Kidney versus liver crude mitochondrial fractions in mice (1 to 154 of 309)

Crude mitochondrial fractions from the kidneys and livers of C3H mice were compared. Spectra were matched only against a catalogue of known mitochondrial proteins (MitoCarta 2.0). Liver preparations are less pure than kidney ones, with more co-sedimenting peroxisomes and endoplasmic reticulum.

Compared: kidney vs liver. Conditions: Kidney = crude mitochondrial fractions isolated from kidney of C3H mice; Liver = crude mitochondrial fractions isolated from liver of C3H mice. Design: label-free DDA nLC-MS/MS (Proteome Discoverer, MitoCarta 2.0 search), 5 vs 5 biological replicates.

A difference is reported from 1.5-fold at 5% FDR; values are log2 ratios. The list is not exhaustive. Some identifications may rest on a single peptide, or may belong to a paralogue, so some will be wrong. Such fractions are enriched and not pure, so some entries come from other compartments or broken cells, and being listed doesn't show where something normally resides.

Of 722 proteins tested, 151 were higher and 158 lower in “Kidney” than in “Liver”.

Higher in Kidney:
- Acsm2 Acyl-coenzyme A synthetase ACSM2, mitochondrial [+7.1, 5/5 agree, q=4e-06]
- Hao2 2-Hydroxyacid oxidase 2 [+4.9, 5/5 agree, q=1e-06]
- Mrpl17 Large ribosomal subunit protein bL17m [+4.8, 3/3 agree, q=0.004]
- Chchd6 MICOS complex subunit Mic25 [+4.6, 5/5 agree, q=3e-06]
- Gatm Glycine amidinotransferase, mitochondrial [+4.6, 5/5 agree, q=7e-08]
- Hk1 Hexokinase-1 [+4.1, 5/5 agree, q=2e-05]
- NP_598531 [+4.1, 4/4 agree, q=5e-05]
- Oxct1 Succinyl-CoA:3-ketoacid coenzyme A transferase 1, mitochondrial [+3.8, 5/5 agree, q=3e-05]
- Mrpl44 Large ribosomal subunit protein mL44 [+3.8, 5/5 agree, q=0.001]
- Mgst3 Glutathione S-transferase 3, mitochondrial [+3.8, 5/5 agree, q=0.006]
- Cbr2 Carbonyl reductase [NADPH] 2 [+3.6, 5/5 agree, q=0.0002]
- Gk Glycerol kinase [+3.6, 5/5 agree, q=0.0004]
- Ldhd Probable D-lactate dehydrogenase, mitochondrial [+3.6, 5/5 agree, q=4e-08]
- Nudt19 Acyl-coenzyme A diphosphatase NUDT19 [+3.6, 5/5 agree, q=0.001]
- Kyat3 Kynurenine--oxoglutarate transaminase 3 [+3.5, 5/5 agree, q=7e-06]
- Armc10 Armadillo repeat-containing protein 10 [+3.5, 5/5 agree, q=0.0007]
- NP_083023 [+3.3, 5/5 agree, q=4e-05]
- Pdpr Pyruvate dehydrogenase phosphatase regulatory subunit, mitochondrial [+3.2, 5/5 agree, q=0.001]
- Acss1 Acetyl-coenzyme A synthetase 2-like, mitochondrial [+3.2, 5/5 agree, q=4e-06]
- Ccdc90b Coiled-coil domain-containing protein 90B, mitochondrial [+3.2, 5/5 agree, q=0.0001]
- Slc25a4 ADP/ATP translocase 1 [+3.1, 5/5 agree, q=7e-05]
- Acox3 Peroxisomal acyl-coenzyme A oxidase 3 [+3.0, 5/5 agree, q=2e-05]
- Pdk3 [Pyruvate dehydrogenase (acetyl-transferring)] kinase isozyme 3, mitochondrial [+3.0, 5/5 agree, q=0.005]
- Kgd4 Alpha-ketoglutarate dehydrogenase component 4 [+3.0, 5/5 agree, q=6e-05]
- Cryzl2 Quinone oxidoreductase-like protein 2 [+3.0, 5/5 agree, q=3e-07]
- NP_001177193 [+2.9, 5/5 agree, q=0.0005]
- Acyp2 Acylphosphatase-2 [+2.8, 5/5 agree, q=0.02]
- Fundc2 FUN14 domain-containing protein 2 [+2.8, 5/5 agree, q=0.003]
- Ndufb10 NADH dehydrogenase [ubiquinone] 1 beta subcomplex subunit 10 [+2.8, 5/5 agree, q=0.004]
- NP_032121 [+2.7, 5/5 agree, q=0.0004]
- Tfb1m Dimethyladenosine transferase 1, mitochondrial [+2.6, 4/5 agree, q=0.02]
- Mrpl48 Large ribosomal subunit protein mL48 [+2.5, 5/5 agree, q=0.003]
- Atp5mf ATP synthase F(0) complex subunit f, mitochondrial [+2.5, 5/5 agree, q=0.03]
- Dglucy D-glutamate cyclase, mitochondrial [+2.5, 5/5 agree, q=0.0001]
- Nucb2 Nucleobindin-2 [+2.4, 5/5 agree, q=0.008]
- Gls Glutaminase kidney isoform, mitochondrial [+2.3, 5/5 agree, q=0.004]
- Cryz Quinone oxidoreductase [+2.2, 5/5 agree, q=0.0002]
- Atp5if1 ATPase inhibitor, mitochondrial [+2.2, 5/5 agree, q=0.002]
- Gatb Glutamyl-tRNA(Gln) amidotransferase subunit B, mitochondrial [+2.2, 5/5 agree, q=0.01]
- Bcat2 Branched-chain-amino-acid aminotransferase, mitochondrial [+2.2, 5/5 agree, q=5e-06]
- Tmlhe Trimethyllysine dioxygenase, mitochondrial [+2.1, 4/4 agree, q=0.0001]
- NP_765986 [+2.1, 5/5 agree, q=0.01]
- NP_848914 [+2.1, 5/5 agree, q=0.0008]
- Sfxn3 Sideroflexin-3 [+2.1, 5/5 agree, q=0.01]
- Isca1 Iron-sulfur cluster assembly 1 homolog, mitochondrial [+2.0, 4/4 agree, q=0.0006]
- Coq4 Ubiquinone biosynthesis protein COQ4 homolog, mitochondrial [+2.0, 5/5 agree, q=0.001]
- Uqcc2 Ubiquinol-cytochrome c reductase complex assembly factor 2 [+2.0, 5/5 agree, q=0.0005]
- Nmnat3 Nicotinamide/nicotinic acid mononucleotide adenylyltransferase 3 [+2.0, 5/5 agree, q=2e-05]
- Mrpl11 Large ribosomal subunit protein uL11m [+2.0, 5/5 agree, q=0.002]
- Gfer FAD-linked sulfhydryl oxidase ALR [+2.0, 4/4 agree, q=0.0002]
- Afg1l AFG1-like ATPase [+2.0, 5/5 agree, q=0.0004]
- Ndufaf2 NADH dehydrogenase [ubiquinone] 1 alpha subcomplex assembly factor 2 [+1.9, 5/5 agree, q=0.02]
- Sdr39u1 Epimerase family protein SDR39U1 [+1.9, 4/5 agree, q=0.03]
- Dars2 Aspartate--tRNA ligase, mitochondrial [+1.9, 5/5 agree, q=0.002]
- Slc25a12 Electrogenic aspartate/glutamate antiporter SLC25A12, mitochondrial [+1.9, 5/5 agree, q=3e-06]
- NP_001140162 [+1.8, 4/4 agree, q=0.04]
- Lyplal1 Lysophospholipase-like protein 1 [+1.8, 5/5 agree, q=0.005]
- Sfxn5 Sideroflexin-5 [+1.8, 5/5 agree, q=0.0003]
- Sugct Succinyl-CoA:glutarate CoA-transferase [+1.8, 5/5 agree, q=0.006]
- Letm1 Mitochondrial proton/calcium exchanger protein [+1.8, 5/5 agree, q=0.001]
- Hscb Iron-sulfur cluster co-chaperone protein HscB [+1.7, 4/5 agree, q=0.03]
- Msrb2 Methionine-R-sulfoxide reductase B2, mitochondrial [+1.7, 5/5 agree, q=0.006]
- Idh3g Isocitrate dehydrogenase [NAD] subunit gamma 1, mitochondrial [+1.7, 5/5 agree, q=0.0003]
- Apoo MICOS complex subunit Mic26 [+1.7, 5/5 agree, q=0.002]
- Idh2 Isocitrate dehydrogenase [NADP], mitochondrial [+1.7, 5/5 agree, q=0.0003]
- Agk Acylglycerol kinase, mitochondrial [+1.7, 5/5 agree, q=0.002]
- Abhd10 Palmitoyl-protein thioesterase ABHD10, mitochondrial [+1.6, 4/4 agree, q=0.006]
- Sco2 Protein SCO2 homolog, mitochondrial [+1.6, 5/5 agree, q=0.01]
- Mrps30 Large ribosomal subunit protein mL65 [+1.6, 5/5 agree, q=0.002]
- Chchd4 Mitochondrial intermembrane space import and assembly protein 40 [+1.6, 5/5 agree, q=0.02]
- Mterf2 Transcription termination factor 2, mitochondrial [+1.6, 5/5 agree, q=0.04]
- Pdk4 [Pyruvate dehydrogenase (acetyl-transferring)] kinase isozyme 4, mitochondrial [+1.6, 5/5 agree, q=0.03]
- Glyat Glycine N-acyltransferase [+1.6, 5/5 agree, q=0.002]

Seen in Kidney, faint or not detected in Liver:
- Slc25a36 Solute carrier family 25 member 36 [5/5 replicates]
- TCAIM T-cell activation inhibitor, mitochondrial [4/5 replicates]
- Rab11fip5 Rab11 family-interacting protein 5 [5/5 replicates]
- Dut Deoxyuridine 5'-triphosphate nucleotidohydrolase [4/5 replicates]
- NP_904330 [5/5 replicates]
- Pptc7 Protein phosphatase PTC7 homolog [4/5 replicates]
- Tmem65 Transmembrane protein 65 [5/5 replicates]

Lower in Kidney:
- Mgst1 Microsomal glutathione S-transferase 1 [-8.6, 5/5 agree, q=4e-09]
- Cps1 Carbamoyl-phosphate synthase [ammonia], mitochondrial [-7.9, 5/5 agree, q=8e-06]
- Hmgcs2 Hydroxymethylglutaryl-CoA synthase, mitochondrial [-7.8, 5/5 agree, q=5e-07]
- Maob Amine oxidase [flavin-containing] B [-7.4, 5/5 agree, q=9e-06]
- Otc Ornithine transcarbamylase, mitochondrial [-7.2, 5/5 agree, q=4e-07]
- Agxt Alanine--glyoxylate aminotransferase [-6.6, 5/5 agree, q=2e-06]
- Nipsnap3b Protein NipSnap homolog 3B [-6.0, 5/5 agree, q=3e-05]
- Fasn Fatty acid synthase [-5.9, 5/5 agree, q=0.0002]
- Agmat Guanidino acid hydrolase, mitochondrial [-5.7, 5/5 agree, q=3e-05]
- Tdrkh Tudor and KH domain-containing protein [-5.6, 4/4 agree, q=2e-06]
- Rdh11 Retinol dehydrogenase 11 [-5.5, 5/5 agree, q=3e-07]
- Cox6a2 Cytochrome c oxidase subunit 6A2, mitochondrial [-5.5, 2/2 agree, q=0.01]
- Dnaja3 DnaJ homolog subfamily A member 3, mitochondrial [-5.3, 4/4 agree, q=3e-07]
- Nags N-acetylglutamate synthase, mitochondrial [-5.1, 2/2 agree, q=0.0002]
- Cbr3 Carbonyl reductase [NADPH] 3 [-4.9, 4/4 agree, q=1e-06]
- Cyp27a1 Sterol 26-hydroxylase, mitochondrial [-4.8, 5/5 agree, q=4e-08]
- Aldh1b1 Aldehyde dehydrogenase X, mitochondrial [-4.6, 5/5 agree, q=2e-06]
- Aldh1a7 Aldehyde dehydrogenase, cytosolic 1 [-4.4, 5/5 agree, q=0.0003]
- Gpt2 Alanine aminotransferase 2 [-4.3, 5/5 agree, q=3e-05]
- Fabp1 Fatty acid-binding protein, liver [-4.1, 5/5 agree, q=0.0005]
- Acaa2 3-ketoacyl-CoA thiolase, mitochondrial [-4.0, 5/5 agree, q=4e-08]
- Acsl1 Long-chain-fatty-acid--CoA ligase 1 [-4.0, 5/5 agree, q=7e-07]
- Abcb6 ATP-binding cassette sub-family B member 6 [-3.9, 4/5 agree, q=0.04]
- Prodh2 Hydroxyproline dehydrogenase [-3.9, 5/5 agree, q=8e-06]
- Rhot2 Mitochondrial Rho GTPase 2 [-3.8, 5/5 agree, q=4e-07]
- Sirt5 NAD-dependent protein deacylase sirtuin-5, mitochondrial [-3.8, 5/5 agree, q=4e-05]
- Sfxn2 Sideroflexin-2 [-3.6, 5/5 agree, q=7e-06]
- Snd1 Staphylococcal nuclease domain-containing protein 1 [-3.6, 5/5 agree, q=3e-07]
- Stom Stomatin [-3.4, 5/5 agree, q=1e-05]
- Dcakd Dephospho-CoA kinase domain-containing protein [-3.4, 5/5 agree, q=3e-05]
- Prdx6 Peroxiredoxin-6 [-3.3, 5/5 agree, q=0.001]
- Acaa1b 3-ketoacyl-CoA thiolase B, peroxisomal [-3.3, 5/5 agree, q=5e-07]
- Hebp1 Heme-binding protein 1 [-3.2, 5/5 agree, q=3e-07]
- Rps15a Small ribosomal subunit protein uS8 [-3.2, 5/5 agree, q=2e-06]
- Rps14 Small ribosomal subunit protein uS11 [-3.1, 5/5 agree, q=2e-06]
- NP_001028769 [-3.1, 3/3 agree, q=0.02]
- Cyb5r3 NADH-cytochrome b5 reductase 3 [-3.0, 5/5 agree, q=6e-07]
- Txndc12 Thioredoxin domain-containing protein 12 [-3.0, 4/4 agree, q=0.002]
- Prdx4 Peroxiredoxin-4 [-3.0, 5/5 agree, q=7e-07]
- Mmab Corrinoid adenosyltransferase MMAB [-2.9, 5/5 agree, q=0.006]
- Tefm Transcription elongation factor, mitochondrial [-2.9, 4/5 agree, q=0.01]
- Aldh1l1 Cytosolic 10-formyltetrahydrofolate dehydrogenase [-2.9, 5/5 agree, q=1e-05]
- Phyh Phytanoyl-CoA dioxygenase, peroxisomal [-2.9, 5/5 agree, q=1e-05]
- NP_034813 [-2.8, 4/5 agree, q=0.03]
- Mrps34 Small ribosomal subunit protein mS34 [-2.8, 5/5 agree, q=0.001]
- NP_001186225 [-2.7, 4/5 agree, q=0.04]
- Abcd2 ATP-binding cassette sub-family D member 2 [-2.7, 5/5 agree, q=0.0008]
- Gldc Glycine dehydrogenase (decarboxylating), mitochondrial [-2.7, 5/5 agree, q=0.0002]
- NP_035417 [-2.7, 5/5 agree, q=7e-07]
- Acaa1a 3-ketoacyl-CoA thiolase A, peroxisomal [-2.6, 5/5 agree, q=1e-05]
- P4hb Protein disulfide-isomerase [-2.6, 5/5 agree, q=1e-06]
- Coa5 Cytochrome c oxidase assembly factor 5 [-2.6, 5/5 agree, q=2e-05]
- Dmgdh Dimethylglycine dehydrogenase, mitochondrial [-2.5, 5/5 agree, q=1e-05]
- Scp2 Sterol carrier protein 2 [-2.4, 5/5 agree, q=0.001]
- Pxmp2 Peroxisomal membrane protein 2 [-2.4, 5/5 agree, q=0.008]
- Acaca Acetyl-CoA carboxylase 1 [-2.3, 4/4 agree, q=0.01]
- Sardh Sarcosine dehydrogenase, mitochondrial [-2.3, 5/5 agree, q=5e-07]
- Hsd3b1 3 beta-hydroxysteroid dehydrogenase/Delta 5-->4-isomerase type 1 [-2.3, 5/5 agree, q=2e-06]
- Tst Thiosulfate sulfurtransferase [-2.2, 5/5 agree, q=2e-05]
- Acsf2 Medium-chain acyl-CoA ligase ACSF2, mitochondrial [-2.2, 5/5 agree, q=6e-06]
- Oat Ornithine aminotransferase, mitochondrial [-2.2, 5/5 agree, q=4e-05]
- Prdx2 Peroxiredoxin-2 [-2.2, 5/5 agree, q=3e-05]
- Tars2 Threonine--tRNA ligase, mitochondrial [-2.2, 5/5 agree, q=8e-06]
- NP_001074599 GeneID:239017 Ogdhl [-2.1, 4/5 agree, q=0.03]
- Lonp2 Lon protease homolog 2, peroxisomal [-2.1, 5/5 agree, q=2e-05]
- Shmt1 Serine hydroxymethyltransferase, cytosolic [-2.0, 4/5 agree, q=0.01]
- Slc25a15 Mitochondrial ornithine transporter 1 [-2.0, 5/5 agree, q=0.004]
- Cat Catalase [-2.0, 5/5 agree, q=9e-06]
- Rmdn1 Regulator of microtubule dynamics protein 1 [-2.0, 5/5 agree, q=2e-05]
- Emc2 ER membrane protein complex subunit 2 [-2.0, 5/5 agree, q=0.004]
- Suox Sulfite oxidase, mitochondrial [-1.9, 5/5 agree, q=2e-06]
- Gpx4 Phospholipid hydroperoxide glutathione peroxidase GPX4 [-1.9, 5/5 agree, q=9e-05]
- Cyb5a Cytochrome b5 [-1.9, 5/5 agree, q=3e-06]
- Bcs1l Mitochondrial chaperone BCS1 [-1.9, 4/4 agree, q=0.02]

Kidney fractions are richer in Acsm2, Hao2, Gatm (the first step of creatine synthesis) and Oxct1, the ketone-body-using enzyme that liver lacks. Liver fractions are richer in the urea cycle enzymes Cps1, Otc and Nags, the ketogenic Hmgcs2, and Agxt. Endoplasmic reticulum proteins such as Mgst1 and Rdh11 are higher on the liver side partly because of co-isolation.